Title: Labeo rohita ROHU_008172 – Glutathione S-transferase A-like protein

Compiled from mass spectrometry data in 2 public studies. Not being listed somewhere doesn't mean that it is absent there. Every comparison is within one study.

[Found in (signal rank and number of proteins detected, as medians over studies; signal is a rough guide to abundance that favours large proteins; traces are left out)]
- kidney	rank 150 of 820 (1 study)
- kidney (Labeo rohita with Edwardsiella tarda)	rank 240 of 660 (1 study)
- intestine	rank 1300 of 2000 (1 study)